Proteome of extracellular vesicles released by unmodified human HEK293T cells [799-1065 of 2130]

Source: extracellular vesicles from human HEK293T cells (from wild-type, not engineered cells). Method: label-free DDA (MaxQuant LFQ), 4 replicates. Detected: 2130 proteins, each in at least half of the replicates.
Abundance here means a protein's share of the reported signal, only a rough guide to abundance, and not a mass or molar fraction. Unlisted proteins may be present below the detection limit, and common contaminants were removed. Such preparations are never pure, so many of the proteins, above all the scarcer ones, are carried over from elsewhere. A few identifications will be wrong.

| gene | protein | abundance (ppm) | seen in | known location |
| --- | --- | --- | --- | --- |
| MEAK7 | MTOR-associated protein MEAK7 | 100 | 4/4 | membrane and cytoplasm |
| GLIPR2 | Golgi-associated plant pathogenesis-related protein 1 | 100 | 4/4 | Golgi |
| ITM2C | Integral membrane protein 2C | 100 | 4/4 | lysosome and cell membrane |
| KIRREL1 | Kin of IRRE-like protein 1 | 100 | 4/4 | cell membrane |
| FN3KRP | Ketosamine-3-kinase | 100 | 4/4 |  |
| HRAS | GTPase HRas | 100 | 4/4 | cell membrane and Golgi |
| EMILIN3 | EMILIN-3 | 100 | 4/4 | secreted and extracellular space |
| RBM14 | RNA-binding protein 14 | 100 | 4/4 | nucleus and nucleolus |
| PTTG1IP | Pituitary tumor-transforming gene 1 protein-interacting protein | 100 | 4/4 | membrane and cytoplasm |
| RAB21 | Ras-related protein Rab-21 | 100 | 4/4 | endoplasmic reticulum and Golgi |
| CAPZB | F-actin-capping protein subunit beta | 100 | 4/4 | cytoplasm and cytoskeleton |
| NCAPD2 | Condensin complex subunit 1 | 100 | 4/4 | nucleus and cytoplasm |
| NARS1 | Asparagine--tRNA ligase, cytoplasmic | 99 | 4/4 | cytoplasm |
| MTOR | Serine/threonine-protein kinase mTOR | 99 | 4/4 | lysosome and endoplasmic reticulum |
| EPHA2 | Ephrin type-A receptor 2 | 99 | 4/4 | cell membrane and cell projection |
| CYRIB | CYFIP-related Rac1 interactor B | 99 | 4/4 | membrane and mitochondrion |
| NAP1L4 | Nucleosome assembly protein 1-like 4 | 99 | 4/4 | nucleus and cytoplasm |
| AKR7A2 | Aflatoxin B1 aldehyde reductase member 2 | 99 | 4/4 | mitochondrion and Golgi |
| DDX5 | Probable ATP-dependent RNA helicase DDX5 | 99 | 4/4 | nucleus and nucleolus |
| GOLGA7 | Golgin subfamily A member 7 | 99 | 4/4 | Golgi |
| TSN | Translin | 99 | 4/4 | cytoplasm and nucleus |
| HNRNPUL1 | Heterogeneous nuclear ribonucleoprotein U-like protein 1 | 98 | 4/4 | nucleus |
| ARCN1 | Coatomer subunit delta | 98 | 4/4 | cytoplasm and Golgi |
| ITM2B | Integral membrane protein 2B | 98 | 4/4 | Golgi and cell membrane |
| KNTC1 | Kinetochore-associated protein 1 | 98 | 4/4 | cytoplasm and nucleus |
| CSNK2A1/CSNK2A3 | Casein kinase II subunit alpha | 98 | 4/4 | nucleus |
| B2M | Beta-2-microglobulin | 98 | 4/4 | secreted and cell surface |
| DDX20 | Probable ATP-dependent RNA helicase DDX20 | 98 | 4/4 | cytoplasm and nucleus |
| LAMA3 | Laminin subunit alpha-3 | 97 | 4/4 | secreted and extracellular space |
| RALB | Ras-related protein Ral-B | 97 | 4/4 | cell membrane and midbody |
| GDI1 | Rab GDP dissociation inhibitor alpha | 97 | 4/4 | cytoplasm and Golgi |
| SRSF7 | Serine/arginine-rich splicing factor 7 | 97 | 4/4 | nucleus and cytoplasm |
| CAP1 | Adenylyl cyclase-associated protein 1 | 96 | 4/4 | cell membrane |
| DSC2 | Desmocollin-2 | 96 | 4/4 | cell membrane and cell junction |
| ATG9A | Autophagy-related protein 9A | 96 | 4/4 | preautophagosomal structure membrane and cytoplasmic vesicle |
| GGH | Gamma-glutamyl hydrolase | 96 | 4/4 | secreted and extracellular space |
| DPYSL2 | Dihydropyrimidinase-related protein 2 | 96 | 4/4 | cytoplasm and cytosol |
| EPPK1 | Epiplakin | 95 | 4/4 | cytoplasm and cytoskeleton |
| FLVCR1 | Choline/ethanolamine transporter FLVCR1 | 95 | 4/4 | cell membrane and mitochondrion |
| POLD1 | DNA polymerase delta catalytic subunit | 95 | 4/4 | nucleus |
| CPE | Carboxypeptidase E | 93 | 4/4 | cytoplasmic vesicle and secretory vesicle |
| ANXA4 | Annexin A4 | 93 | 4/4 | zymogen granule membrane |
| AP2M1 | AP-2 complex subunit mu | 93 | 4/4 | cell membrane and membrane |
| KIFBP | KIF-binding protein | 93 | 4/4 | cytoplasm and cytoskeleton |
| EVA1B | Protein eva-1 homolog B | 92 | 4/4 | membrane |
| HS3ST3B1/HS3ST3A1 | Heparan sulfate glucosamine 3-O-sulfotransferase 3B1 | 92 | 4/4 | Golgi |
| HGS | Hepatocyte growth factor-regulated tyrosine kinase substrate | 92 | 4/4 | cytoplasm and early endosome membrane |
| RPL22 | Large ribosomal subunit protein eL22 | 92 | 4/4 | cytoplasm |
| EPHB4 | Ephrin type-B receptor 4 | 92 | 4/4 | cell membrane |
| EEF1E1 | Eukaryotic translation elongation factor 1 epsilon-1 | 92 | 4/4 | cytoplasm and cytosol |
| PACSIN2 | Protein kinase C and casein kinase substrate in neurons protein 2 | 91 | 4/4 | cytoplasm and cytoskeleton |
| SLC19A1 | Reduced folate transporter | 91 | 4/4 | cell membrane and apical cell membrane |
| CD63 | CD63 antigen | 91 | 4/4 | cell membrane and lysosome |
| LAMTOR3 | Ragulator complex protein LAMTOR3 | 91 | 4/4 | late endosome membrane |
| TUBA1A | Tubulin alpha-1A chain | 90 | 4/4 | cytoplasm and cytoskeleton |
| JAK1 | Tyrosine-protein kinase JAK1 | 90 | 4/4 | endomembrane system |
| CALU | Calumenin | 90 | 4/4 | endoplasmic reticulum and Golgi |
| DYNLL1 | Dynein light chain 1, cytoplasmic | 90 | 4/4 | cytoplasm and cytoskeleton |
| SNRPD1 | Small nuclear ribonucleoprotein Sm D1 | 89 | 4/4 | cytoplasm and cytosol |
| ITGA1 | Integrin alpha-1 | 89 | 4/4 | membrane |
| UBA2 | SUMO-activating enzyme subunit 2 | 89 | 4/4 | cytoplasm and nucleus |
| SRP68 | Signal recognition particle subunit SRP68 | 89 | 4/4 | cytoplasm and nucleus |
| TBCD | Tubulin-specific chaperone D | 89 | 4/4 | cell junction and tight junction |
| POLR1C | DNA-directed RNA polymerases I and III subunit RPAC1 | 89 | 4/4 | nucleus and nucleolus |
| PCBP1 | Poly(rC)-binding protein 1 | 89 | 4/4 | nucleus and cytoplasm |
| RHEB | GTP-binding protein Rheb | 88 | 4/4 | endomembrane system and lysosome |
| ACSL4 | Long-chain-fatty-acid--CoA ligase 4 | 88 | 4/4 | mitochondrion and peroxisome |
| WDR82 | WD repeat-containing protein 82 | 88 | 4/4 | nucleus and chromosome |
| PRSS23 | Serine protease 23 | 88 | 4/4 | secreted |
| PTPRK | Receptor-type tyrosine-protein phosphatase kappa | 88 | 4/4 | cell junction and adherens junction |
| HSPA5 | Endoplasmic reticulum chaperone BiP | 87 | 4/4 | endoplasmic reticulum and melanosome |
| CADM1 | Cell adhesion molecule 1 | 87 | 4/4 | cell membrane and synapse |
| CPNE2 | Copine-2 | 87 | 4/4 | cytoplasm and nucleus |
| SERBP1 | SERPINE1 mRNA-binding protein 1 | 87 | 4/4 | cytoplasm and nucleus |
| GPRC5B | G-protein coupled receptor family C group 5 member B | 87 | 4/4 | cell membrane and cytoplasmic vesicle membrane |
| TOR3A | Torsin-3A | 87 | 4/4 | cytoplasm and endoplasmic reticulum |
| PFKM | ATP-dependent 6-phosphofructokinase, muscle type | 86 | 4/4 | cytoplasm |
| ROBO1 | Roundabout homolog 1 | 86 | 4/4 | cell membrane and cell projection |
| MYO1B | Unconventional myosin-Ib | 86 | 4/4 |  |
| SEC16A | Protein transport protein Sec16A | 86 | 4/4 | endoplasmic reticulum and Golgi |
| EPHA7 | Ephrin type-A receptor 7 | 86 | 4/4 | cell membrane |
| VAMP2 | Vesicle-associated membrane protein 2 | 86 | 4/4 | cytoplasmic vesicle and secretory vesicle |
| SRSF4 | Serine/arginine-rich splicing factor 4 | 85 | 4/4 | nucleus |
| KLRG2 | Killer cell lectin-like receptor subfamily G member 2 | 85 | 4/4 | membrane |
| AGTRAP | Type-1 angiotensin II receptor-associated protein | 85 | 4/4 | endoplasmic reticulum and Golgi |
| RTN4 | Reticulon-4 | 84 | 4/4 | endoplasmic reticulum and cell membrane |
| U2AF1 | Splicing factor U2AF 35 kDa subunit | 84 | 4/4 | nucleus |
| DNPEP | Aspartyl aminopeptidase | 84 | 4/4 | cytoplasm |
| AGL | Glycogen debranching enzyme | 84 | 4/4 | cytoplasm |
| EML4 | Echinoderm microtubule-associated protein-like 4 | 84 | 4/4 | cytoplasm and cytoskeleton |
| BRIX1 | Ribosome biogenesis protein BRX1 homolog | 84 | 4/4 | nucleus and nucleolus |
| ADAMTS1 | A disintegrin and metalloproteinase with thrombospondin motifs 1 | 83 | 4/4 | secreted and extracellular space |
| GRWD1 | Glutamate-rich WD repeat-containing protein 1 | 83 | 4/4 | nucleus and nucleolus |
| TM9SF3 | Transmembrane 9 superfamily member 3 | 82 | 4/4 | membrane |
| ERP44 | Endoplasmic reticulum resident protein 44 | 82 | 4/4 | endoplasmic reticulum |
| SNRPF | Small nuclear ribonucleoprotein F | 82 | 4/4 | cytoplasm and cytosol |
| RPS21 | Small ribosomal subunit protein eS21 | 82 | 4/4 | cytoplasm and cytosol |
| VAMP8 | Vesicle-associated membrane protein 8 | 81 | 4/4 | lysosome and early endosome membrane |
| CSNK1G3 | Casein kinase I isoform gamma-3 | 81 | 4/4 | cytoplasm |
| SRPK1 | SRSF protein kinase 1 | 81 | 4/4 | cytoplasm and nucleus |
| TOLLIP | Toll-interacting protein | 80 | 4/4 | cytoplasm and endosome |
| PLSCR3 | Phospholipid scramblase 3 | 80 | 4/4 | mitochondrion and nucleus |
| UPF1 | Regulator of nonsense transcripts 1 | 80 | 4/4 | cytoplasm and p-body |
| PHKB | Phosphorylase b kinase regulatory subunit beta | 80 | 4/4 | cell membrane |
| STC2 | Stanniocalcin-2 | 79 | 4/4 | secreted |
| HEXB | Beta-hexosaminidase subunit beta | 79 | 4/4 | lysosome and cytoplasmic vesicle |
| G6PD | Glucose-6-phosphate 1-dehydrogenase | 79 | 4/4 | cytoplasm and cytosol |
| RECQL | ATP-dependent DNA helicase Q1 | 79 | 4/4 | nucleus |
| SORT1 | Sortilin | 79 | 4/4 | Golgi and endosome membrane |
| LAS1L | Ribosomal biogenesis protein LAS1L | 78 | 4/4 | nucleus and nucleolus |
| EEF1B2 | Elongation factor 1-beta | 78 | 3/4 |  |
| FLNB | Filamin-B | 78 | 4/4 | cytoplasm and cell cortex |
| PKP2 | Plakophilin-2 | 78 | 4/4 | nucleus and cell junction |
| CA2 | Carbonic anhydrase 2 | 78 | 4/4 | cytoplasm and cell membrane |
| EIF4E | Eukaryotic translation initiation factor 4E | 78 | 4/4 | cytoplasm and p-body |
| MACROH2A2 | Core histone macro-H2A.2 | 77 | 4/4 | nucleus and chromosome |
| ARPC3 | Actin-related protein 2/3 complex subunit 3 | 77 | 4/4 | cytoplasm and cytoskeleton |
| TBC1D10B | TBC1 domain family member 10B | 77 | 4/4 | cytoplasm and cell membrane |
| SERINC3 | Serine incorporator 3 | 77 | 3/4 | cell membrane and Golgi |
| PLEC | Plectin | 77 | 4/4 | cytoplasm and cytoskeleton |
| THOP1 | Thimet oligopeptidase | 76 | 4/4 | cytoplasm |
| LAP3 | Cytosol aminopeptidase | 76 | 4/4 | cytoplasm |
| QARS1 | Glutamine--tRNA ligase | 75 | 4/4 | cytoplasm and cytosol |
| TARDBP | TAR DNA-binding protein 43 | 75 | 4/4 | nucleus and cytoplasm |
| TOM1L1 | TOM1-like protein 1 | 75 | 4/4 | Golgi and endosome membrane |
| SUSD5 | Sushi domain-containing protein 5 | 75 | 4/4 | membrane |
| ACAT2 | Acetyl-CoA acetyltransferase, cytosolic | 75 | 4/4 | cytoplasm and cytosol |
| CACYBP | Calcyclin-binding protein | 75 | 4/4 | nucleus and cytoplasm |
| WDR18 | WD repeat-containing protein 18 | 75 | 4/4 | nucleus and nucleolus |
| LANCL1 | Glutathione S-transferase LANCL1 | 75 | 4/4 | cytoplasm and cell membrane |
| GPM6A | Neuronal membrane glycoprotein M6-a | 74 | 4/4 | cell membrane and cell projection |
| GRB2 | Growth factor receptor-bound protein 2 | 74 | 4/4 | nucleus and cytoplasm |
| RPS10 | Small ribosomal subunit protein eS10 | 74 | 4/4 | cytoplasm and nucleus |
| TSPAN13 | Tetraspanin-13 | 74 | 4/4 | membrane |
| EIF3G | Eukaryotic translation initiation factor 3 subunit G | 73 | 4/4 | cytoplasm and nucleus |
| NCAM1 | Neural cell adhesion molecule 1 | 73 | 4/4 | cell membrane and secreted |
| ITGA7 | Integrin alpha-7 | 73 | 4/4 | membrane |
| MYBBP1A | Myb-binding protein 1A | 72 | 4/4 | cytoplasm and nucleus |
| HS6ST2 | Heparan-sulfate 6-O-sulfotransferase 2 | 72 | 4/4 | membrane |
| RAB5A | Ras-related protein Rab-5A | 72 | 4/4 | cell membrane and early endosome membrane |
| SLC35F6 | Solute carrier family 35 member F6 | 72 | 4/4 | mitochondrion and lysosome |
| TSPAN2 | Tetraspanin-2 | 72 | 4/4 | membrane |
| TPBG | Trophoblast glycoprotein | 72 | 4/4 | cell membrane |
| SKIC2 | Superkiller complex protein 2 | 72 | 4/4 | nucleus and cytoplasm |
| RTN3 | Reticulon-3 | 72 | 4/4 | endoplasmic reticulum and Golgi |
| VCL | Vinculin | 71 | 4/4 | cell membrane and cell junction |
| EEF1D | Elongation factor 1-delta | 71 | 4/4 | nucleus |
| FKBP1A | Peptidyl-prolyl cis-trans isomerase FKBP1A | 71 | 4/4 | cytoplasm and cytosol |
| IQGAP3 | Ras GTPase-activating-like protein IQGAP3 | 71 | 4/4 |  |
| SEPTIN11 | Septin-11 | 71 | 4/4 | cytoplasm and cytoskeleton |
| SF3A2 | Splicing factor 3A subunit 2 | 71 | 4/4 | nucleus |
| AIMP2 | Aminoacyl tRNA synthase complex-interacting multifunctional protein 2 | 71 | 4/4 | cytoplasm and cytosol |
| TEX10 | Testis-expressed protein 10 | 70 | 4/4 | nucleus and nucleoplasm |
| SARM1 | NAD(+) hydrolase SARM1 | 70 | 4/4 | cytoplasm and cell projection |
| TAGLN2 | Transgelin-2 | 70 | 4/4 |  |
| CHMP3 | Charged multivesicular body protein 3 | 70 | 4/4 | cytoplasm and cytosol |
| ANO6 | Anoctamin-6 | 70 | 4/4 | cell membrane |
| PTMA | Prothymosin alpha | 70 | 4/4 | nucleus |
| BYSL | Bystin | 69 | 4/4 | cytoplasm and nucleus |
| MAP2K2 | Dual specificity mitogen-activated protein kinase kinase 2 | 69 | 4/4 | cytoplasm and membrane |
| DIP2C | Disco interacting protein 2 homolog C | 69 | 4/4 |  |
| XAB2 | Pre-mRNA-splicing factor SYF1 | 69 | 4/4 | nucleus |
| MTA2 | Metastasis-associated protein MTA2 | 69 | 4/4 | nucleus |
| CTTN | Src substrate cortactin | 69 | 4/4 | cytoplasm and cytoskeleton |
| VANGL1 | Vang-like protein 1 | 69 | 4/4 | cell membrane |
| ACADM | Medium-chain specific acyl-CoA dehydrogenase, mitochondrial | 68 | 4/4 | mitochondrion |
| SNTB2 | Beta-2-syntrophin | 68 | 4/4 | membrane and cytoplasmic vesicle |
| RAB5B | Ras-related protein Rab-5B | 68 | 3/4 | cell membrane and early endosome membrane |
| INSR | Insulin receptor | 67 | 4/4 | cell membrane and late endosome |
| TMED9 | Transmembrane emp24 domain-containing protein 9 | 67 | 4/4 | endoplasmic reticulum and Golgi |
| MAPK1 | Mitogen-activated protein kinase 1 | 67 | 4/4 | cytoplasm and cytoskeleton |
| MOB1A | MOB kinase activator 1A | 66 | 4/4 |  |
| POLR3B | DNA-directed RNA polymerase III subunit RPC2 | 66 | 4/4 | nucleus and cytoplasm |
| ALDOC | Fructose-bisphosphate aldolase C | 66 | 4/4 |  |
| SPAST | Spastin | 66 | 4/4 | membrane and endoplasmic reticulum |
| ABCF1 | ATP-binding cassette sub-family F member 1 | 65 | 4/4 | cytoplasm and nucleus |
| QSOX1 | Sulfhydryl oxidase 1 | 65 | 4/4 | Golgi and secreted |
| GLG1 | Golgi apparatus protein 1 | 65 | 4/4 | Golgi and cytoplasm |
| GMDS | GDP-mannose 4,6 dehydratase | 65 | 4/4 |  |
| FBL | rRNA 2'-O-methyltransferase fibrillarin | 65 | 4/4 | nucleus and nucleolus |
| SULF2 | Extracellular sulfatase Sulf-2 | 65 | 4/4 | endoplasmic reticulum and Golgi |
| ABI3BP | Target of Nesh-SH3 | 65 | 4/4 | secreted |
| PPA1 | Inorganic pyrophosphatase | 65 | 4/4 | cytoplasm |
| PRDX4 | Peroxiredoxin-4 | 65 | 4/4 | cytoplasm and endoplasmic reticulum |
| ABI1 | Abl interactor 1 | 65 | 4/4 | cytoplasm and nucleus |
| RNF213 | E3 ubiquitin-protein ligase RNF213 | 65 | 4/4 | cytoplasm and cytosol |
| MAGED2 | Melanoma-associated antigen D2 | 65 | 4/4 |  |
| STAM | Signal transducing adapter molecule 1 | 64 | 4/4 | cytoplasm and early endosome membrane |
| AQR | RNA helicase aquarius | 64 | 4/4 | nucleus and nucleoplasm |
| SEPTIN9 | Septin-9 | 64 | 4/4 | cytoplasm and cytoskeleton |
| ADH5 | Alcohol dehydrogenase class-3 | 64 | 4/4 | cytoplasm |
| PSMD8 | 26S proteasome non-ATPase regulatory subunit 8 | 64 | 4/4 |  |
| DCTN2 | Dynactin subunit 2 | 64 | 4/4 | cytoplasm and cytoskeleton |
| CLINT1 | Clathrin interactor 1 | 64 | 4/4 | cytoplasm and perinuclear region |
| HDAC2 | Histone deacetylase 2 | 64 | 4/4 | nucleus and cytoplasm |
| TP53 | Cellular tumor antigen p53 | 63 | 4/4 | cytoplasm and nucleus |
| SF3A1 | Splicing factor 3A subunit 1 | 63 | 4/4 | nucleus |
| TMEM106B | Transmembrane protein 106B | 63 | 4/4 | late endosome membrane and lysosome |
| AHCYL1 | S-adenosylhomocysteine hydrolase-like protein 1 | 63 | 4/4 | endoplasmic reticulum and cytoplasm |
| H1-3 | Histone H1.3 | 63 | 4/4 | nucleus and chromosome |
| DDAH1 | N(G),N(G)-dimethylarginine dimethylaminohydrolase 1 | 63 | 4/4 |  |
| PTPRS | Receptor-type tyrosine-protein phosphatase S | 62 | 4/4 | cell membrane and cell projection |
| FAM234A | Protein FAM234A | 62 | 4/4 | membrane |
| SRSF10 | Serine/arginine-rich splicing factor 10 | 62 | 4/4 | nucleus and cytoplasm |
| ANKFY1 | Rabankyrin-5 | 62 | 4/4 | cytoplasm and endosome membrane |
| FAT1 | Protocadherin Fat 1 | 62 | 4/4 | cell membrane and nucleus |
| SKIC3 | Superkiller complex protein 3 | 61 | 4/4 | cytoplasm and nucleus |
| LLPH | Protein LLP homolog | 61 | 4/4 | nucleus and nucleolus |
| SRRM1 | Serine/arginine repetitive matrix protein 1 | 61 | 4/4 | nucleus |
| GNL3 | Guanine nucleotide-binding protein-like 3 | 61 | 4/4 | nucleus and nucleolus |
| PPP1CC | Serine/threonine-protein phosphatase PP1-gamma catalytic subunit | 61 | 2/4 | cytoplasm and nucleus |
| PAK4 | Serine/threonine-protein kinase PAK 4 | 61 | 4/4 | cytoplasm |
| PHF5A | PHD finger-like domain-containing protein 5A | 61 | 4/4 | nucleus |
| PLOD3 | Multifunctional procollagen lysine hydroxylase and glycosyltransferase LH3 | 61 | 4/4 | rough endoplasmic reticulum and endoplasmic reticulum |
| CACNA2D2 | Voltage-dependent calcium channel subunit alpha-2/delta-2 | 61 | 4/4 | membrane |
| SRSF1 | Serine/arginine-rich splicing factor 1 | 61 | 4/4 | cytoplasm and nucleus |
| ULK3 | Serine/threonine-protein kinase ULK3 | 61 | 4/4 | cytoplasm |
| TUBB4A | Tubulin beta-4A chain | 60 | 4/4 | cytoplasm and cytoskeleton |
| GNAQ | Guanine nucleotide-binding protein G(q) subunit alpha | 60 | 4/4 | cell membrane and Golgi |
| NEDD4 | E3 ubiquitin-protein ligase NEDD4 | 60 | 4/4 | cytoplasm and nucleus |
| HNRNPD | Heterogeneous nuclear ribonucleoprotein D0 | 60 | 4/4 | nucleus and cytoplasm |
| SDK2 | Protein sidekick-2 | 60 | 4/4 | cell membrane and synapse |
| LUC7L3 | Luc7-like protein 3 | 60 | 4/4 | nucleus |
| PCMT1 | Protein-L-isoaspartate(D-aspartate) O-methyltransferase | 60 | 4/4 | cytoplasm and cytosol |
| ISYNA1 | Inositol-3-phosphate synthase 1 | 60 | 4/4 | cytoplasm |
| FARP2 | FERM, ARHGEF and pleckstrin domain-containing protein 2 | 60 | 4/4 |  |
| FBN1 | Fibrillin-1 | 60 | 4/4 | secreted and extracellular space |
| EGFR | Epidermal growth factor receptor | 59 | 4/4 | cell membrane and endoplasmic reticulum |
| UNC45A | Protein unc-45 homolog A | 59 | 4/4 | cytoplasm and perinuclear region |
| SRP72 | Signal recognition particle subunit SRP72 | 59 | 4/4 | cytoplasm and endoplasmic reticulum |
| NUP43 | Nucleoporin Nup43 | 59 | 4/4 | chromosome and centromere |
| WARS1 | Tryptophan--tRNA ligase, cytoplasmic | 59 | 4/4 | cytoplasm |
| NAPA | Alpha-soluble NSF attachment protein | 59 | 4/4 | cell membrane |
| NOP56 | Nucleolar protein 56 | 59 | 4/4 | nucleus and nucleolus |
| TP53BP1 | TP53-binding protein 1 | 59 | 4/4 | nucleus and chromosome |
| NOL9 | Polynucleotide 5'-hydroxyl-kinase NOL9 | 59 | 4/4 | nucleus and nucleolus |
| PTPRG | Receptor-type tyrosine-protein phosphatase gamma | 58 | 4/4 | membrane |
| CPSF7 | Cleavage and polyadenylation specificity factor subunit 7 | 58 | 4/4 | nucleus and cytoplasm |
| PSAT1 | Phosphoserine aminotransferase | 58 | 4/4 |  |
| KIDINS220 | Kinase D-interacting substrate of 220 kDa | 58 | 4/4 | membrane and late endosome |
| NELL2 | Protein kinase C-binding protein NELL2 | 58 | 4/4 | secreted |
| SEC13 | Protein SEC13 homolog | 58 | 4/4 | cytoplasmic vesicle and copii-coated vesicle membrane |
| PLAT | Tissue-type plasminogen activator | 58 | 4/4 | secreted and extracellular space |
| CFL2 | Cofilin-2 | 58 | 4/4 | nucleus and cytoplasm |
| UBE2M | NEDD8-conjugating enzyme Ubc12 | 58 | 4/4 |  |
| CRTAP | Cartilage-associated protein | 58 | 4/4 | secreted and extracellular space |
| FZD2 | Frizzled-2 | 57 | 4/4 | membrane and cell membrane |
| NHSL3 | NHS-like protein 3 | 57 | 4/4 |  |
| HAT1 | Histone acetyltransferase type B catalytic subunit | 57 | 4/4 | nucleus and mitochondrion |
| ARF4 | ADP-ribosylation factor 4 | 57 | 4/4 | Golgi and membrane |
| GSK3B | Glycogen synthase kinase-3 beta | 57 | 4/4 | cytoplasm and nucleus |
| SF3B6 | Splicing factor 3B subunit 6 | 57 | 4/4 | nucleus |
| LRRC57 | Leucine-rich repeat-containing protein 57 | 57 | 4/4 | membrane |
| SCAMP4 | Secretory carrier-associated membrane protein 4 | 57 | 4/4 | membrane |
| TM9SF4 | Transmembrane 9 superfamily member 4 | 57 | 4/4 | membrane and Golgi |
| TMEM30A | Cell cycle control protein 50A | 56 | 4/4 | membrane and cell membrane |
| AKAP9 | A-kinase anchor protein 9 | 56 | 4/4 | Golgi and cytoplasm |
| BMP1 | Bone morphogenetic protein 1 | 56 | 4/4 | Golgi and secreted |
| STXBP1 | Syntaxin-binding protein 1 | 56 | 4/4 | cytoplasm and cytosol |
| CEMIP2 | Cell surface hyaluronidase CEMIP2 | 56 | 4/4 | cell membrane |
| EEF1A2 | Elongation factor 1-alpha 2 | 56 | 4/4 | endoplasmic reticulum |
| RPS29 | Small ribosomal subunit protein uS14 | 56 | 3/4 | cytoplasm and cytosol |
| UBTD2 | Ubiquitin domain-containing protein 2 | 56 | 3/4 | cytoplasm |
| DAGLB | Diacylglycerol lipase-beta | 55 | 3/4 | cell membrane |
| CYSTM1 | Cysteine-rich and transmembrane domain-containing protein 1 | 55 | 4/4 | membrane |
| BIRC6 | Dual E2 ubiquitin-conjugating enzyme/E3 ubiquitin-protein ligase BIRC6 | 55 | 4/4 | Golgi and endosome |
| COL4A1 | Collagen alpha-1(IV) chain | 55 | 4/4 | secreted and extracellular space |